Homo sapiens Protein O-mannosyl-transferase TMTC4 (TMTC4)

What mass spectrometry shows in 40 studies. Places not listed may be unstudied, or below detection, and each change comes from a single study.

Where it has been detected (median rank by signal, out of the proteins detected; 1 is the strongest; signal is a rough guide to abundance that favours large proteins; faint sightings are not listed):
• enteroids	no. 1600 of 6300 (1 study)
• iPSC-derived neural cells	no. 2200 of 8300 (1 study)
• iPSC-derived dopaminergic neurons	no. 2600 of 8800 (1 study)
• Mast97 cells	no. 2900 of 8700 (1 study)
• KCNR cells	no. 3000 of 8700 (1 study)
• iPSC-derived neuronal cells	no. 3100 of 7600 (1 study)
• induced neurons	no. 3200 of 7600 (3 studies, 2300 to 3800)
• D283 Med cells	no. 4000 of 9600 (1 study)
• iPSC-derived neurons	no. 3400 of 6900 (3 studies, 3100 to 3500)
• MAST109 cells	no. 3900 of 8700 (1 study)
• renal proximal tubular epithelial cells	no. 3500 of 6400 (1 study)
• astrocytes	no. 3300 of 5600 (1 study)
• astrocytes (Homo sapiens with Severe acute respiratory syndrome coronavirus 2)	no. 3300 of 5600 (1 study)
• renal proximal tubular epithelial cells (Homo sapiens with BK polyomavirus)	no. 3600 of 6400 (1 study)
• astrocytes (Homo sapiens with Human immunodeficiency virus 1 with Severe acute respiratory syndrome coronavirus 2)	no. 3400 of 5600 (1 study)
• iPSC-derived midbrain dopaminergic neurons	no. 3700 of 6800 (2 studies, 2600 to 4900)
• cerebral organoids	no. 4100 of 7800 (1 study)
• 2-cell embryo	no. 3600 of 6100 (1 study)
• NB1 cells	no. 4000 of 6700 (1 study)
• differentiated neural progenitor cells	no. 3900 of 5900 (1 study)
• telencephalic organoids	no. 4000 of 5900 (1 study)
• neurons	no. 3900 of 5800 (1 study)
• medulloblastoma	no. 4900 of 8200 (1 study)
• medulloblastoma tumor	no. 5000 of 8300 (1 study)
• Merkel cell carcinoma xenograft tumor (Homo sapiens with Mus musculus)	no. 5700 of 11000 (1 study)
• ARPE-19 cells	no. 5300 of 8300 (1 study)
• SH-SY5Y cells	no. 5800 of 9400 (3 studies, 3400 to 5800)

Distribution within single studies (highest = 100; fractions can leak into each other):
• HCC1187 cells 100, SK-BR-3 cells 72, BT-549 cells 64, HCC70 cells 63, down to HCC1954 cells 48
• MN-60 cells 100, LC4-1 cells 93, Kasumi-2 cells 84, MHH-CALL-3 cells 83, down to CCRF-HSB-2 cells 31
• fractions of HEK293T cells: REEP5-positive ER membrane vesicles 100, microsomes 19, whole 11

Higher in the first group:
• osteogenic induction for 14 days vs growth medium (day 0), mock control cells — human ASC/TERT1 adipose-derived mesenchymal stem cells carrying an empty vector — 2.8-fold (n=3)
• day 25 vs day 0 of differentiation — human cerebral organoids derived from stem cells — 2.5-fold (n=4)
• day 43 vs day 0 of differentiation — human cerebral organoids derived from stem cells — 2.2-fold (n=4)
• day 70 vs day 0 of differentiation — human cerebral organoids derived from stem cells — 2.2-fold (n=4)
• day 120 vs day 0 of differentiation — human cerebral organoids derived from stem cells — 2-fold (n=4)
• cortical organoids (IDMA medium) vs undifferentiated iPSCs — 10-week cortical organoids differentiated from human induced pluripotent stem cells vs human induced pluripotent stem cells (UCLiOO017-A-1 line) — quantified only in IDMA organoid (n=3)
• Ngn2-induced neurons (18 days) vs hiPSCs — human hiPSC-derived Ngn2-induced neurons vs human hiPSCs — 8.1-fold (n=2)
• day 2 vs day 0 of neuronal differentiation — H9 human embryonic stem cells differentiating into induced neurons by NGN2 induction — 1.5-fold (n=2)
• day 4 vs day 0 of neuronal differentiation — H9 human embryonic stem cells differentiating into induced neurons by NGN2 induction — 2.1-fold (n=2)
• day 6 vs day 0 of neuronal differentiation — H9 human embryonic stem cells differentiating into induced neurons by NGN2 induction — 2.6-fold (n=2)
• day 8 vs day 0 of neuronal differentiation — H9 human embryonic stem cells differentiating into induced neurons by NGN2 induction — 3.5-fold (n=2); this study has 2 more such comparisons
• day 7 of neuronal induction vs undifferentiated iPSCs — human iPSC-derived cells carrying doxycycline-inducible NGN2, cultured feeder-free — 8-fold (n=3)
• day 14 of neuronal induction vs undifferentiated iPSCs — human iPSC-derived cells carrying doxycycline-inducible NGN2, cultured feeder-free — 8.6-fold (n=3)
• day 60 vs day 5 of maturation, cTnC D65A mutant — human iPSC-derived cardiomyocytes — 7.9-fold (n=3)
• day 3 of neuronal differentiation vs undifferentiated iPSCs — human KOLF2.1J iPSCs differentiated into neurons in culture — quantified only in day 3 (n=5)
• day 7 of neuronal differentiation vs undifferentiated iPSCs — human KOLF2.1J iPSCs differentiated into neurons in culture — quantified only in day 7 (n=5)
• day 10 of neuronal differentiation vs undifferentiated iPSCs — human KOLF2.1J iPSCs differentiated into neurons in culture — quantified only in day 10 (n=5)
• day 14 of neuronal differentiation vs undifferentiated iPSCs — human KOLF2.1J iPSCs differentiated into neurons in culture — quantified only in day 14 (n=5); this study has 2 more such comparisons
• day 9 of differentiation vs day 0 iPSCs — human Ff-I01 iPSCs differentiated into hepatocyte-like cells in 2D culture — 1.5-fold (n=3)
• day 11 of differentiation vs day 0 iPSCs — human Ff-I01 iPSCs differentiated into hepatocyte-like cells in 2D culture — 2.4-fold (n=3)
• day 13 of differentiation vs day 0 iPSCs — human Ff-I01 iPSCs differentiated into hepatocyte-like cells in 2D culture — 3.5-fold (n=3)
• day 17 of differentiation vs day 0 iPSCs — human Ff-I01 iPSCs differentiated into hepatocyte-like cells in 2D culture — 2.3-fold (n=2)
• day 21 of differentiation vs day 0 iPSCs — human Ff-I01 iPSCs differentiated into hepatocyte-like cells in 2D culture — 1.8-fold (n=3)
• day 8 vs day 0 of neuronal induction, 2D culture — human ReNcell neural stem cells differentiated into neurons — 2.9-fold (n=2)
• day 18 vs day 0 of neuronal induction, 2D culture — human ReNcell neural stem cells differentiated into neurons — 2.4-fold (n=2)
• day 8 vs day 0 of neuronal induction, 3D culture — human ReNcell neural stem cells differentiated into neurons — 2-fold (n=2)
• day 18 vs day 0 of neuronal induction, 3D culture — human ReNcell neural stem cells differentiated into neurons — 2.2-fold (n=2)
• differentiated vs undifferentiated, wild type — human SH-SY5Y neuroblastoma cells — quantified only in Diff WT (n=3)

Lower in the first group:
• 2D monolayer vs 3D enteroid, both in organoid growth medium — human enteroid-derived intestinal epithelial cell monolayers vs human 3D intestinal enteroids — 16-fold (n=3)
• differentiation for 10 days vs undifferentiated, wild type — human SH-SY5Y neuroblastoma cells — 1.8-fold (n=3)
• TBXT-inhibiting DARPin D4 vs control DARPin E3_5, both with non-targeting sgRNA — human UM-Chor1 chordoma cells expressing Cas9 — quantified only in control (n=3)

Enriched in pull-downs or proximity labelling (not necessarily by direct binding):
• Env BioID vs negative control — BioID proximity-labelled proteins from human T-REx HEK293 cells — 4.9-fold (n=4)